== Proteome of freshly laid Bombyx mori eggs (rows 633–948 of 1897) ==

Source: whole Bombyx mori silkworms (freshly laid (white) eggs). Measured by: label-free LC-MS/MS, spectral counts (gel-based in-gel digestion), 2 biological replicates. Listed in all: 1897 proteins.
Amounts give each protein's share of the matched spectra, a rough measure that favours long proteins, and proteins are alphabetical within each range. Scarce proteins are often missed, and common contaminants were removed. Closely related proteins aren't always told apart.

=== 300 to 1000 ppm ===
id	description
100216351	Ubiquitin-like-conjugating enzyme ATG3
101735318	Serine/threonine protein phosphatase 2A regulatory subunit
101735665	RNA helicase
101735890	small monomeric GTPase
101736916	Vacuolar protein sorting-associated protein 26
101737963	Uncharacterized protein
101738183	Uncharacterized protein
101738840	DNA replication licensing factor MCM3
101738901	Ornithine aminotransferase
101739147	Developmentally-regulated GTP-binding protein 2
101739631	RNA-splicing ligase RtcB homolog
101740059	Twinfilin
101740323	COP9 signalosome complex subunit 2
101741088	Cullin-5
101742526	Dihydropteridine reductase
101745690	LDLR chaperone boca
101745818	carbonyl reductase (NADPH)
101746510	Uncharacterized protein
101746622	Uncharacterized protein
101746692	Arf-GAP domain-containing protein
101746856	ATP-binding cassette sub-family F member 1
101747018	30K protein 4
692502	Casein kinase II subunit alpha
692794	Coiled-coil domain-containing protein 25
692835	Phosphomevalonate kinase
692836	Proteasome subunit alpha type
692845	Short-chain dehydrogenease/reductase 2
692858	Uncharacterized protein
692864	Carboxylesterase
692884	2-hydroxyacyl-CoA lyase
693089	RNA polymerase II-associated protein 3
693103	Microtubule-associated protein RP/EB family member 1
732868	ARP1 actin-related protein 1-like protein A
732899	Nascent polypeptide associated complex protein alpha subunit
732948	Elongin-C
732974	Hydroxysteroid dehydrogenase-like protein 2
733001	Phenoloxidase-activating factor 2
733020	Serine/threonine-protein phosphatase
733058	small monomeric GTPase
733088	Eukaryotic translation initiation factor 5
778504	Dolichyl-diphosphooligosaccharide--protein glycosyltransferase 48 kDa subunit
A0A8R1WHT7	Calnexin
A0A8R1WJQ2	N-alpha-acetyltransferase 15, NatA auxiliary subunit
A0A8R1WJQ9	Kinesin motor domain-containing protein
A0A8R1WJW1	CAP-Gly domain-containing protein
A0A8R1WK62	Mitochondrial cytochrome c oxidase subunit VIc/VIIs domain-containing protein
A0A8R1WNZ9	RZZ complex subunit KNTC1/ROD C-terminal domain-containing protein
A0A8R1WP59	Succinate-semialdehyde dehydrogenase, mitochondrial
A0A8R1WPD3	Methanethiol oxidase
A0A8R1WQU7	Peptidase M3A/M3B catalytic domain-containing protein
A0A8R2AFI7	Pentatricopeptide repeat-containing protein 2
A0A8R2AHF2	HORMA domain-containing protein
A0A8R2AI03	RuvB-like helicase
A0A8R2AK94	Elongin-B
A0A8R2AKB4	Glutamine synthetase
A0A8R2AMH2	Protein unc-45 homolog B
A0A8R2ANZ4	Sorting nexin-3
A0A8R2APU6	26S proteasome non-ATPase regulatory subunit 5
A0A8R2AXK6	Carboxylic ester hydrolase
A0A8R2C4X7	Dynein axonemal assembly factor 1 homolog
A0A8R2C8H1	UDP-glucuronosyltransferase
A0A8R2DN78	hydroxyacylglutathione hydrolase
A0A8R2DP18	Leprecan-like alpha-helical domain-containing protein
A0A8R2DPY9	Restnol dehydrogenase
A0A8R2G9A0	Tripeptidyl-peptidase 2
A0A8R2G9J5	RRM domain-containing protein
A0A8R2GAW3	RRM domain-containing protein
A0A8R2HKP9	Dynamin-like GTPase OPA1, mitochondrial
A0A8R2LUF1	ATP-dependent 6-phosphofructokinase
A0A8R2LUN2	Rho GTPase-activating protein 1
A0A8R2M5C4	Cyclin-G-associated kinase
A0A8R2M7U5	Protein transport protein Sec24C
A0A8R2MAX9	Protein Mo25
A0A8R2MB84	peptidylprolyl isomerase
A0A8R2MBB8	Dynein light intermediate chain
A0A8R2QSX5	DNA replication licensing factor MCM2
A0A8R2QT30	Cullin family profile domain-containing protein
A0A8R2QTC4	acid phosphatase
A0A8R2QU40	Uncharacterized protein
A0A8R2QV27	Protoporphyrinogen oxidase
A0A8R2QV38	3-hydroxyisobutyryl-CoA hydrolase, mitochondrial
A0A8R2QV53	Proteasomal ubiquitin receptor ADRM1 homolog
A0A8R2QV72	Carboxylic ester hydrolase
A0A8R2QZ89	Nuclear protein localization protein 4 homolog
A0A8R2R1W2	L-type lectin-like domain-containing protein
A0A8R2R3Z6	NADP-dependent oxidoreductase domain-containing protein
A0A8R2R577	Vitellogenin domain-containing protein
A0A8R2R5Q3	tyrosinase
A0A8R2R6M3	Phosphatidylinositol-3-phosphatase SAC1
A0A8R2R965	Lipase
ALG-2	Apoptosis-linked protein 2
Anxb13	Annexin
APH	Prolyl endopeptidase
BmCho-75	Chorion class B
CaMKII	calcium/calmodulin-dependent protein kinase
COPE	Coatomer subunit epsilon
coq6	Ubiquinone biosynthesis monooxygenase COQ6, mitochondrial
eIF3-S6	Eukaryotic translation initiation factor 3 subunit E
eIF3-S7	Eukaryotic translation initiation factor 3 subunit D
FPPS3_Bm	Farnesyl pyrophosphate synthase
GLC	Glutamate--cysteine ligase
H4-L	Histone H4
l(b002)	Pyruvate dehydrogenase E1 component subunit alpha
MCAK	Kinesin-like protein
mtch	Mitochondrial carrier homolog
P09337	Low molecular mass lipoprotein PBMHPC-21
Q05432	Hemolymph protein
Q1HPQ1	thioredoxin-dependent peroxiredoxin
Q9BLI9	Cathepsin B
Q9GV27	Eukaryotic translation initiation factor 3 subunit H
RpL21	Large ribosomal subunit protein eL21
RpL22	Large ribosomal subunit protein eL22
RpL23	Large ribosomal subunit protein uL14
RpL27	60S ribosomal protein L27
RpL31	Large ribosomal subunit protein eL31
RpL32	60S ribosomal protein L32
RpL34	Large ribosomal subunit protein eL34
RpS26	40S ribosomal protein S26
RpS27	40S ribosomal protein S27
S15	40S ribosomal protein S15

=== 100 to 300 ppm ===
gene_or_accession	protein_name
100101165	F-ATPase delta subunit
100101166	Proteasome beta subunit
100101226	Heterogeneous nuclear ribonucleoprotein A1
100127121	Ubiquinol-cytochrome c reductase core protein II
100127129	Cytochrome b5
100141506	Heat shock protein 25.4
100500745	Salivary secreted peptide
101735731	Dynactin subunit 2
101736771	Proteasome inhibitor PI31 subunit
101736797	omega-amidase
101737095	Dolichyl-diphosphooligosaccharide--protein glycosyltransferase subunit STT3A
101737875	N-acetyltransferase domain-containing protein
101738069	Alpha-carbonic anhydrase domain-containing protein
101738880	Uncharacterized protein
101739090	UBX domain-containing protein
101739502	Cuticle protein
101739740	DNA-(apurinic or apyrimidinic site) endonuclease
101739823	RuvB-like helicase
101739922	Cytochrome c oxidase subunit NDUFA4
101740061	Succinate--CoA ligase
101740651	Glutaredoxin 3
101740913	Mitochondrial 2-oxoglutarate/malate carrier protein
101741617	Protein SEC13 homolog
101741979	Deoxyuridine 5'-triphosphate nucleotidohydrolase
101742891	COP9 signalosome complex subunit 3
101742895	Dynein light chain
101742990	Thioredoxin domain-containing protein 17
101743073	Nuclear pore complex protein
101743813	Apolipoprotein of lipid transfer particle-III
101744038	MYND-type domain-containing protein
101745024	protein-serine/threonine phosphatase
101745452	Alcohol dehydrogenase
101746665	Mitochondrial genome maintenance exonuclease 1
119628327	30K protein 14
692636	CP8
692688	Serpin-5
692890	L-dopachrome isomerase
692896	Proteasome subunit alpha type
692898	Peptidyl-prolyl cis-trans isomerase
692934	E2 NEDD8-conjugating enzyme
692942	Histone H1
692953	Mitochondrial matrix protein p33
692958	26S proteasome non-ATPase regulatory subunit 14
692966	Ras small monomeric GTPase Rab6
692978	Thymidylate synthase
693063	Eukaryotic translation initiation factor 2 subunit 1
693104	G protein pathway suppressor 1
732913	eIF-4F 25 kDa subunit
732946	1110059p08rik-like protein
732957	Sec13-like protein
732972	F-actin-capping protein subunit beta
732993	MD-2-related lipid-recognition protein 1
732999	Proteasome subunit beta
733026	SUMO-1 activating enzyme
733028	Thymosin beta
733048	Vacuolar protein sorting-associated protein 29
733068	Transport protein Sec61 alpha subunit
733087	Eukaryotic translation initiation factor 4H
733106	S-phase kinase-associated protein
733128	Glyoxylate reductase/hydroxypyruvate reductase
733137	RRM domain-containing protein
733143	Eukaryotic translation initiation factor 2 subunit 2
778515	26S proteasome non-ATPase regulatory subunit 4
778528	Small GTP-binding protein Rab10
780848	Cytochrome c oxidase subunit 4
A0A8R1WF07	CRAL-TRIO domain-containing protein
A0A8R1WFP3	Acidic leucine-rich nuclear phosphoprotein 32 family member A
A0A8R1WGU3	Uncharacterized protein
A0A8R1WHP2	Phosphopantothenoylcysteine decarboxylase
A0A8R1WI85	Restnol dehydrogenase
A0A8R1WIC4	Aladin seven-bladed propeller domain-containing protein
A0A8R1WIC8	LITAF domain-containing protein
A0A8R1WIY5	Ubiquitin thioesterase
A0A8R1WJ63	NEDD8-activating enzyme E1 catalytic subunit
A0A8R1WJB0	PUA domain-containing protein
A0A8R1WJL2	Cuticle protein
A0A8R1WL13	Lipocalin/cytosolic fatty-acid binding domain-containing protein
A0A8R1WL23	SUMO-activating enzyme subunit
A0A8R1WL89	Pyruvate dehydrogenase phosphatase regulatory subunit, mitochondrial
A0A8R1WLB2	Mitochondrial ATP synthase regulatory component factor B
A0A8R1WLT4	Uncharacterized protein
A0A8R1WMX0	Ig-like domain-containing protein
A0A8R1WP49	Uncharacterized protein
A0A8R1WP78	Short-chain specific acyl-CoA dehydrogenase, mitochondrial
A0A8R1WPB5	Mitochondrial cardiolipin hydrolase
A0A8R1WPS8	BOS complex subunit NCLN
A0A8R1WRD4	Ras-related protein Rac1
A0A8R1WRU8	Cullin-1
A0A8R2AGA2	6-phosphofructo-2-kinase domain-containing protein
A0A8R2AI74	4-nitrophenylphosphatase
A0A8R2AI95	Proteasome subunit beta
A0A8R2AJ49	Protein sly1 homolog
A0A8R2AJI2	PPM-type phosphatase domain-containing protein
A0A8R2AJI9	Tumor protein D54
A0A8R2AJV6	Ras-related protein Rab-35
A0A8R2AK54	Mitochondrial import receptor subunit TOM70
A0A8R2AKA8	Methionine aminopeptidase
A0A8R2AKG7	Alpha-methylacyl-CoA racemase
A0A8R2ALF6	Farnesoic acid O-methyl transferase domain-containing protein
A0A8R2ALX9	Uroporphyrinogen decarboxylase
A0A8R2AMQ8	N-sulfoglucosamine sulfohydrolase
A0A8R2AMS7	Serine/threonine-protein phosphatase 2A 55 kDa regulatory subunit B
A0A8R2AP21	NADH-ubiquinone oxidoreductase 75 kDa subunit, mitochondrial
A0A8R2APN1	procollagen-lysine 5-dioxygenase
A0A8R2APN2	Protein arginine N-methyltransferase domain-containing protein
A0A8R2AQT8	RING finger protein 17
A0A8R2ARU8	Winged helix-turn-helix domain-containing protein
A0A8R2C5E0	Cysteine proteinase
A0A8R2C6M8	Immunoglobulin domain-containing protein
A0A8R2C816	BCL2-associated athanogene 6
A0A8R2C856	Tudor domain-containing protein 7
A0A8R2C8L4	Acetyl-CoA carboxylase
A0A8R2C940	Succinyl-CoA:3-ketoacid-coenzyme A transferase
A0A8R2C946	TraB domain-containing protein
A0A8R2DL51	Motile sperm domain-containing protein 2
A0A8R2DLT3	SGTA homodimerisation domain-containing protein
A0A8R2DM52	Tudor domain-containing protein 1
A0A8R2DQC0	Rab-GAP TBC domain-containing protein
A0A8R2DQD0	ENTH domain-containing protein
A0A8R2GAA2	Enoyl-[acyl-carrier-protein] reductase, mitochondrial
A0A8R2GDA7	Uncharacterized protein
A0A8R2HQR7	Eukaryotic translation initiation factor 4 gamma 2
A0A8R2HTY3	Hepatocyte growth factor-regulated tyrosine kinase substrate
A0A8R2LUB9	Enhancer of mRNA-decapping protein 4
A0A8R2LVU2	RRM domain-containing protein
A0A8R2LX44	NECAP PHear domain-containing protein
A0A8R2LX90	Saccharopine dehydrogenase NADP binding domain-containing protein
A0A8R2LXK8	Vacuolar protein sorting-associated protein 13
A0A8R2LY50	Acyl-coenzyme A oxidase
A0A8R2LYM4	Proteasome activator complex subunit 3
A0A8R2M0A9	Tumor suppressor candidate 3
A0A8R2M1N1	phosphatidylinositol-3,5-bisphosphate 3-phosphatase
A0A8R2M204	Succinate--CoA ligase
A0A8R2M278	Rho GDP-dissociation inhibitor 3
A0A8R2M2D3	Partial AB-hydrolase lipase domain-containing protein
A0A8R2M2J1	Nuclear pore complex protein Nup205
A0A8R2M444	Heparan-alpha-glucosaminide N-acetyltransferase
A0A8R2M687	Galectin
A0A8R2M764	Programmed cell death protein 4
A0A8R2M7G4	C2H2-type domain-containing protein
A0A8R2M890	Uncharacterized protein
A0A8R2M8U1	SHSP domain-containing protein
A0A8R2M9J4	Class II aldolase/adducin N-terminal domain-containing protein
A0A8R2MAK1	DNA replication licensing factor MCM6
A0A8R2QUG1	Huntingtin-interacting protein 1
A0A8R2QVB4	palmitoyl-protein hydrolase
A0A8R2QXX4	Myosin light chain alkali
A0A8R2QY40	Tubulin-specific chaperone D
A0A8R2QZ92	Protein cueball
A0A8R2QZM6	Pre-mRNA-processing-splicing factor 8
A0A8R2QZV4	Uncharacterized protein
A0A8R2R486	Lipocalin/cytosolic fatty-acid binding domain-containing protein
A0A8R2R495	Apoptosis-inducing factor 1, mitochondrial
A0A8R2R5N5	Sodium/potassium-transporting ATPase subunit alpha
A0A8R2R6Q3	Band 7 domain-containing protein
A0A8R2R6V7	ATPase N2B
A0A8R2R8U5	Isocitrate dehydrogenase
A0A8R2R9V3	U5 small nuclear ribonucleoprotein 200 kDa helicase
AGO3	Piwi-like protein Ago3
akr2e	Aldo-keto reductase AKR2E4
AP1G	AP-1 complex subunit gamma
bGRP3	Beta-1,3-glucan recognition protein 3
BmCho-125	Chorion early-middle B
bmphgdh	D-3-phosphoglycerate dehydrogenase
bmtua2	Tubulin alpha chain
Bras1	Ras-like protein 1
Bras2	Ras oncogene
C7AQY9	DnaJ-1
CDC37	Hsp90 co-chaperone Cdc37
COII	Cytochrome c oxidase subunit 2
EO	Ecdysone oxidase
FKBP59 homologue	peptidylprolyl isomerase
FRSB	Phenylalanine--tRNA ligase beta subunit
H9JU86	Poxin
Hsp70-14	Heat shock protein 70-14
jheh-lp1	Epoxide hydrolase
JM	COP9 signalosome complex subunit 5
LDH	L-lactate dehydrogenase
MCM7	DNA replication licensing factor MCM7
P05687	Chorion class high-cysteine HCA protein 12
P07837	Actin, muscle-type A2
Prx	1-Cys peroxiredoxin
Q1HPS4	Eukaryotic translation initiation factor 3 subunit K
Q1HQB7	Proteasome subunit alpha type
Q7Z1Z7	Juvenile hormone binding protein
Q8T113	27 kDa glycoprotein
Q9XTN0	Peptidoglycan recognition protein
RpL27A	Large ribosomal subunit protein uL15
RpL30	Large ribosomal subunit protein eL30
RpL37A	Ribosomal protein L37A
RpL38	Large ribosomal subunit protein eL38
RpS14	Small ribosomal subunit protein uS11
RpS20	Small ribosomal subunit protein uS10
RpS25	40S ribosomal protein S25
Smt3	Small ubiquitin-related modifier
sps1	Selenophosphate synthetase